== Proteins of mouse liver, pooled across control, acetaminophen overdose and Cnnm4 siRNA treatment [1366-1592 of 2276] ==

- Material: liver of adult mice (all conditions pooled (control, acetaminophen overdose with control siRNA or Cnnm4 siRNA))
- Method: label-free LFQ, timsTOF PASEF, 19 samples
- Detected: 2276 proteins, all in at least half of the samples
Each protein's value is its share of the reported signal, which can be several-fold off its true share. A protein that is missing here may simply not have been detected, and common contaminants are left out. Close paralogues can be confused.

1366. Aminopeptidase B (Rnpep) — 93 ppm
1367. Insulin-degrading enzyme (Ide) — 92 ppm
1368. Carboxypeptidase N subunit 2 (Cpn2) — 92 ppm
1369. V-type proton ATPase 116 kDa subunit a 1 (Atp6v0a1) — 92 ppm
1370. Protein RER1 (Rer1) — 92 ppm
1371. Phosphomannomutase 2 (Pmm2) — 92 ppm
1372. Aldose reductase-related protein 2 (Akr1b8) — 92 ppm
1373. Regulator of microtubule dynamics protein 3 (Rmdn3) — 92 ppm
1374. Unconventional myosin-VI (Myo6) — 92 ppm
1375. L-xylulose reductase (Dcxr) — 92 ppm
1376. Serine/arginine-rich splicing factor 3 (Srsf3) — 92 ppm
1377. Putative RNA-binding protein Luc7-like 2 (Luc7l2) — 91 ppm
1378. Mitochondrial import inner membrane translocase subunit TIM44 (Timm44) — 91 ppm
1379. Protein sel-1 homolog 1 (Sel1l) — 90 ppm
1380. Serine/arginine-rich splicing factor 1 (Srsf1) — 90 ppm
1381. H-2 class I histocompatibility antigen, D-B alpha chain (H2-D1) — 90 ppm
1382. Guanine nucleotide-binding protein G(I)/G(S)/G(O) subunit gamma-12 (Gng12) — 90 ppm
1383. Dolichyl-diphosphooligosaccharide--protein glycosyltransferase subunit STT3A (Stt3a) — 90 ppm
1384. Antigen-presenting glycoprotein CD1d1 (Cd1d1/Cd1d2) — 90 ppm
1385. Lysosomal alpha-glucosidase (Gaa) — 90 ppm
1386. Translation initiation factor eIF2B subunit beta (Eif2b2) — 90 ppm
1387. Lysine-specific demethylase 3B (Kdm3b) — 90 ppm
1388. Regulator of microtubule dynamics protein 2 (Rmdn2) — 90 ppm
1389. Glycylpeptide N-tetradecanoyltransferase 1 (Nmt1) — 90 ppm
1390. NEDD8-activating enzyme E1 regulatory subunit (Nae1) — 89 ppm
1391. ADP-ribosylation factor 4 (Arf4) — 89 ppm
1392. Gelsolin (Gsn) — 89 ppm
1393. Transformer-2 protein homolog beta (Tra2b) — 89 ppm
1394. Erlin-2 (Erlin2) — 89 ppm
1395. ATP-dependent 6-phosphofructokinase, liver type (Pfkl) — 88 ppm
1396. 3-oxoacyl-[acyl-carrier-protein] synthase, mitochondrial (Oxsm) — 88 ppm
1397. S-phase kinase-associated protein 1 (Skp1) — 88 ppm
1398. Cell adhesion molecule CEACAM1 (Ceacam1) — 88 ppm
1399. Complement component C8 beta chain (C8b) — 88 ppm
1400. Thioredoxin reductase 2, mitochondrial (Txnrd2) — 88 ppm
1401. Coronin-7 (Coro7) — 88 ppm
1402. V-type proton ATPase subunit E 1 (Atp6v1e1) — 88 ppm
1403. Phospholipase A-2-activating protein (Plaa) — 88 ppm
1404. Glutaredoxin-3 (Glrx3) — 88 ppm
1405. Oxaloacetate tautomerase FAHD1, mitochondrial (Fahd1) — 88 ppm
1406. E3 ubiquitin-protein ligase HUWE1 (Huwe1) — 88 ppm
1407. Lambda-crystallin homolog (Cryl1) — 87 ppm
1408. Syntaxin-5 (Stx5) — 87 ppm
1409. Splicing factor U2AF 35 kDa subunit (U2af1) — 87 ppm
1410. Src substrate cortactin (Cttn) — 87 ppm
1411. Endoplasmic reticulum membrane protein complex subunit 7 (Emc7) — 87 ppm
1412. COP9 signalosome complex subunit 5 (Cops5) — 87 ppm
1413. Mesencephalic astrocyte-derived neurotrophic factor (Manf) — 87 ppm
1414. Heterochromatin protein 1-binding protein 3 (Hp1bp3) — 87 ppm
1415. RNA-binding protein with multiple splicing (Rbpms) — 87 ppm
1416. Small nuclear ribonucleoprotein Sm D3 (Snrpd3) — 86 ppm
1417. Secernin-2 (Scrn2) — 86 ppm
1418. Oxysterol-binding protein-related protein 1 (Osbpl1a) — 86 ppm
1419. Methylthioribose-1-phosphate isomerase (Mri1) — 86 ppm
1420. Casein kinase II subunit alpha (Csnk2a1) — 86 ppm
1421. Serine-threonine kinase receptor-associated protein (Strap) — 86 ppm
1422. Large ribosomal subunit protein eL36 (Rpl36) — 86 ppm
1423. Protein transport protein Sec16B (Sec16b) — 86 ppm
1424. Stalled ribosome sensor GCN1 (Gcn1) — 86 ppm
1425. Sulfotransferase 1B1 (Sult1b1) — 85 ppm
1426. Hepatoma-derived growth factor-related protein 2 (Hdgfl2/Hdgfl3) — 85 ppm
1427. Ubiquinone biosynthesis monooxygenase COQ6, mitochondrial (Coq6) — 85 ppm
1428. RNA cytosine C(5)-methyltransferase NSUN2 (Nsun2) — 85 ppm
1429. Prostaglandin reductase 2 (Ptgr2) — 85 ppm
1430. 3 beta-hydroxysteroid dehydrogenase type 7 (Hsd3b7) — 85 ppm
1431. Phosphatidylcholine translocator ABCB4 (Abcb4) — 85 ppm
1432. Phosphatidylinositol transfer protein alpha isoform (Pitpna) — 84 ppm
1433. Complex I assembly factor ACAD9, mitochondrial (Acad9) — 84 ppm
1434. Proteasome activator complex subunit 3 (Psme3) — 84 ppm
1435. Trifunctional purine biosynthetic protein adenosine-3 (Gart) — 84 ppm
1436. Lanosterol 14-alpha demethylase (Cyp51a1) — 84 ppm
1437. Complement component C9 (C9) — 84 ppm
1438. Spliceosome RNA helicase Ddx39b (Ddx39b) — 84 ppm
1439. Low affinity immunoglobulin gamma Fc region receptor II (Fcgr2) — 84 ppm
1440. Gap junction beta-1 protein (Gjb1) — 84 ppm
1441. Coronin-1B (Coro1b) — 84 ppm
1442. Far upstream element-binding protein 2 (Khsrp) — 83 ppm
1443. Nesprin-1 (Syne1) — 83 ppm
1444. Actin-related protein 2/3 complex subunit 5 (Arpc5) — 83 ppm
1445. Ubiquitin recognition factor in ER-associated degradation protein 1 (Ufd1) — 83 ppm
1446. Methylglutaconyl-CoA hydratase, mitochondrial (Auh) — 83 ppm
1447. Small ribosomal subunit protein uS9m (Mrps9) — 83 ppm
1448. Catenin beta-1 (Ctnnb1) — 83 ppm
1449. Myb-binding protein 1A (Mybbp1a) — 83 ppm
1450. N-acetylglutamate synthase, mitochondrial (Nags) — 83 ppm
1451. Dual specificity protein phosphatase 3 (Dusp3) — 83 ppm
1452. Presequence protease, mitochondrial (Pitrm1) — 82 ppm
1453. Ubiquitin-associated protein 2-like (Ubap2l) — 82 ppm
1454. Ubiquitin carboxyl-terminal hydrolase 4 (Usp4) — 82 ppm
1455. Apolipoprotein C-III (Apoc3) — 82 ppm
1456. Eukaryotic initiation factor 4A-II (Eif4a2) — 82 ppm
1457. Phosphopantothenate--cysteine ligase (Ppcs) — 82 ppm
1458. Cadherin-1 (Cdh1) — 82 ppm
1459. NADH dehydrogenase [ubiquinone] iron-sulfur protein 7, mitochondrial (Ndufs7) — 82 ppm
1460. S-methyl-5'-thioadenosine phosphorylase (Mtap) — 82 ppm
1461. 2'-5'-oligoadenylate synthase-like protein 1 (Oasl1) — 82 ppm
1462. Lysosomal acid lipase/cholesteryl ester hydrolase (Lipa) — 82 ppm
1463. Protein BUD31 homolog (Bud31) — 82 ppm
1464. Bcl-2-associated transcription factor 1 (Bclaf1) — 82 ppm
1465. Lysine--tRNA ligase (Kars1) — 81 ppm
1466. Leucine-rich repeat flightless-interacting protein 1 (Lrrfip1) — 81 ppm
1467. Transcription intermediary factor 1-beta (Trim28) — 81 ppm
1468. Fatty acid-binding protein 5 (Fabp5) — 81 ppm
1469. Rho GTPase-activating protein 1 (Arhgap1) — 81 ppm
1470. DDB1- and CUL4-associated factor 8 (Dcaf8) — 81 ppm
1471. NADH-ubiquinone oxidoreductase chain 4 (Mtnd4) — 81 ppm
1472. Peroxisomal membrane protein PEX14 (Pex14) — 81 ppm
1473. Acylglycerol kinase, mitochondrial (Agk) — 81 ppm
1474. Eukaryotic translation initiation factor 2D (Eif2d) — 81 ppm
1475. Bridging integrator 2 (Bin2) — 80 ppm
1476. Serine/threonine-protein kinase MRCK beta (Cdc42bpb) — 80 ppm
1477. Importin-7 (Ipo7) — 80 ppm
1478. Reticulon-4 (Rtn4) — 80 ppm
1479. Drebrin-like protein (Dbnl) — 80 ppm
1480. Hydroxylysine kinase (Hykk) — 79 ppm
1481. Calpain-1 catalytic subunit (Capn1) — 79 ppm
1482. Stromal interaction molecule 1 (Stim1) — 79 ppm
1483. Beta-mannosidase (Manba) — 79 ppm
1484. ADP-ribose glycohydrolase MACROD1 (Macrod1) — 79 ppm
1485. sn-1-specific diacylglycerol lipase ABHD11 (Abhd11) — 79 ppm
1486. Interferon-induced transmembrane protein 3 (Ifitm3) — 79 ppm
1487. UBX domain-containing protein 4 (Ubxn4) — 79 ppm
1488. Eukaryotic translation initiation factor 4B (Eif4b) — 79 ppm
1489. 6-phosphofructo-2-kinase/fructose-2,6-bisphosphatase 1 (Pfkfb1) — 79 ppm
1490. Aminoacylase-1 (Acy1) — 79 ppm
1491. Ubiquitin-like protein ISG15 (Isg15) — 79 ppm
1492. Pyridoxal-dependent decarboxylase domain-containing protein 1 (Pdxdc1) — 79 ppm
1493. Deoxyribose-phosphate aldolase (Dera) — 78 ppm
1494. Acyl-coenzyme A amino acid N-acyltransferase 2 (Acnat2/Acnat1) — 78 ppm
1495. Alpha-mannosidase 2C1 (Man2c1) — 78 ppm
1496. DnaJ homolog subfamily A member 2 (Dnaja2) — 78 ppm
1497. NAD-capped RNA hydrolase NUDT12 (Nudt12) — 78 ppm
1498. Cold shock domain-containing protein E1 (Csde1) — 78 ppm
1499. Cullin-2 (Cul2) — 78 ppm
1500. Dual specificity mitogen-activated protein kinase kinase 2 (Map2k2) — 77 ppm
1501. Serine dehydratase-like (Sdsl) — 77 ppm
1502. Haloacid dehalogenase-like hydrolase domain-containing protein 2 (Hdhd2) — 77 ppm
1503. Serine/threonine-protein kinase PAK 2 (Pak2) — 77 ppm
1504. Dipeptidyl peptidase 2 (Dpp7) — 77 ppm
1505. NADH dehydrogenase [ubiquinone] 1 alpha subcomplex assembly factor 3 (Ndufaf3) — 77 ppm
1506. Cell cycle control protein 50A (Tmem30a) — 77 ppm
1507. Importin subunit alpha-7 (Kpna6/Kpna1) — 77 ppm
1508. Eukaryotic translation initiation factor 3 subunit K (Eif3k) — 77 ppm
1509. Septin-9 (Septin9) — 77 ppm
1510. PC4 and SFRS1-interacting protein (Psip1) — 77 ppm
1511. Acetyl-CoA carboxylase 2 (Acacb) — 77 ppm
1512. ATP-binding cassette sub-family C member 3 (Abcc3) — 77 ppm
1513. Heme oxygenase 2 (Hmox2) — 76 ppm
1514. Ras-related protein Rab-6A (Rab6a/Rab6b) — 76 ppm
1515. Cytosolic acyl coenzyme A thioester hydrolase (Acot7) — 76 ppm
1516. BET1 homolog (Bet1) — 76 ppm
1517. 5'-AMP-activated protein kinase subunit beta-1 (Prkab1) — 76 ppm
1518. Ras GTPase-activating-like protein IQGAP1 (Iqgap1) — 76 ppm
1519. Signal peptidase complex subunit 2 (Spcs2) — 76 ppm
1520. Tetratricopeptide repeat protein 39C (Ttc39c) — 76 ppm
1521. WD repeat-containing protein 11 (Wdr11) — 76 ppm
1522. Histone H1.1 (H1-1) — 76 ppm
1523. Small ribosomal subunit protein mS27 (Mrps27) — 75 ppm
1524. Septin-11 (Septin11) — 75 ppm
1525. Unconventional myosin-XVIIIa (Myo18a) — 75 ppm
1526. Ubiquitin carboxyl-terminal hydrolase isozyme L3 (Uchl3/Uchl4) — 75 ppm
1527. 26S proteasome non-ATPase regulatory subunit 8 (Psmd8) — 75 ppm
1528. Ataxin-2-like protein (Atxn2l) — 75 ppm
1529. V-type proton ATPase subunit G 1 (Atp6v1g1) — 75 ppm
1530. DAZ-associated protein 1 (Dazap1) — 75 ppm
1531. Cytokine-like nuclear factor N-PAC (Glyr1) — 74 ppm
1532. Secernin-3 (Scrn3) — 74 ppm
1533. Heparin cofactor 2 (Serpind1) — 74 ppm
1534. Protein phosphatase 1B (Ppm1b) — 74 ppm
1535. Epidermal growth factor receptor kinase substrate 8-like protein 2 (Eps8l2) — 74 ppm
1536. Protein AMBP (Ambp) — 74 ppm
1537. Translin (Tsn) — 74 ppm
1538. Galactokinase (Galk1) — 74 ppm
1539. Syntaxin-12 (Stx12) — 74 ppm
1540. Transducin beta-like protein 2 (Tbl2) — 74 ppm
1541. Protein Noxp20 (Fam114a1) — 74 ppm
1542. Myotubularin-related protein 5 (Sbf1) — 74 ppm
1543. Fibrinogen-like protein 1 (Fgl1) — 74 ppm
1544. Glutaredoxin-related protein 5, mitochondrial (Glrx5) — 74 ppm
1545. Oxysterol-binding protein 1 (Osbp) — 73 ppm
1546. COP9 signalosome complex subunit 8 (Cops8) — 73 ppm
1547. Phosphoribosylformylglycinamidine synthase (Pfas) — 73 ppm
1548. Large ribosomal subunit protein mL38 (Mrpl38) — 73 ppm
1549. Acireductone dioxygenase (Adi1) — 73 ppm
1550. Large ribosomal subunit protein eL24 (Rpl24) — 73 ppm
1551. Cysteine--tRNA ligase, cytoplasmic (Cars1) — 73 ppm
1552. Alpha-centractin (Actr1a/Actr1b) — 73 ppm
1553. Transmembrane emp24 domain-containing protein 9 (Tmed9) — 73 ppm
1554. NPC intracellular cholesterol transporter 1 (Npc1) — 72 ppm
1555. Splicing factor 3B subunit 1 (Sf3b1) — 72 ppm
1556. Protein MEMO1 (Memo1) — 72 ppm
1557. Mitochondrial import inner membrane translocase subunit TIM50 (Timm50) — 72 ppm
1558. 55 kDa erythrocyte membrane protein (Mpp1) — 72 ppm
1559. Mannosyl-oligosaccharide 1,2-alpha-mannosidase IA (Man1a1) — 72 ppm
1560. Nucleolar protein 58 (Nop58) — 72 ppm
1561. Phosphatidylinositol transfer protein beta isoform (Pitpnb) — 72 ppm
1562. Complement C5 (C5) — 72 ppm
1563. Translocating chain-associated membrane protein 1 (Tram1) — 71 ppm
1564. ER membrane protein complex subunit 8 (Emc8) — 71 ppm
1565. Metaxin-2 (Mtx2) — 71 ppm
1566. ERO1-like protein alpha (Ero1a) — 71 ppm
1567. Oxidation resistance protein 1 (Oxr1) — 71 ppm
1568. Platelet-activating factor acetylhydrolase 2, cytoplasmic (Pafah2) — 71 ppm
1569. Transcription factor BTF3 homolog 4 (Btf3l4) — 71 ppm
1570. Glutathione S-transferase Mu 3 (Gstm3) — 70 ppm
1571. Tubulointerstitial nephritis antigen-like (Tinagl1) — 70 ppm
1572. Armadillo repeat-containing protein 1 (Armc1) — 70 ppm
1573. Apoptotic chromatin condensation inducer in the nucleus (Acin1) — 70 ppm
1574. Beta-hexosaminidase subunit alpha (Hexa) — 70 ppm
1575. Cytochrome P450 3A11 (Cyp3a11) — 70 ppm
1576. Phosphopentomutase (Pgm2) — 70 ppm
1577. 1,5-anhydro-D-fructose reductase (Akr1e2) — 70 ppm
1578. Aspartyl/asparaginyl beta-hydroxylase (Asph) — 70 ppm
1579. Eukaryotic translation initiation factor 1 (Eif1) — 69 ppm
1580. Methionine--tRNA ligase, cytoplasmic (Mars1) — 69 ppm
1581. Protein diaphanous homolog 1 (Diaph1) — 69 ppm
1582. Apoptosis inhibitor 5 (Api5) — 69 ppm
1583. Small ribosomal subunit protein mS39 (Ptcd3) — 68 ppm
1584. Mitochondrial inner membrane protein Mpv17 (Mpv17) — 68 ppm
1585. COP9 signalosome complex subunit 1 (Gps1) — 68 ppm
1586. Galactose-1-phosphate uridylyltransferase (Galt) — 68 ppm
1587. Galectin-3 (Lgals3) — 68 ppm
1588. Eukaryotic translation initiation factor 4E (Eif4e) — 68 ppm
1589. Myosin-10 (Myh10) — 68 ppm
1590. U1 small nuclear ribonucleoprotein A (Snrpa) — 68 ppm
1591. Protein transport protein Sec16A (Sec16a) — 68 ppm
1592. Guanine nucleotide-exchange factor SEC12 (Preb) — 68 ppm